# TGGT1_239490 – 2-oxoisovalerate dehydrogenase subunit alpha, Toxoplasma gondii

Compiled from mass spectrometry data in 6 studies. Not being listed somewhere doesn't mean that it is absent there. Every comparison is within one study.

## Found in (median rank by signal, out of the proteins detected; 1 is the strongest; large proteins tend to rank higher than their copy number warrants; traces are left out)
- tachyzoites  rank 330 of 4400 (3 studies, 150 to 470)
- cultured cells  rank 330 of 2600 (1 study)

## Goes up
- Toxoplasma gondii infection vs uninfected [cultured human cells]: quantified only in infected (n=6)

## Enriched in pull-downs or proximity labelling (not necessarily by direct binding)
- SDHB-HA pull-down vs QCR2-HA pull-down [anti-HA immunoprecipitations from Toxoplasma gondii tachyzoites]: 3.2× (n=4)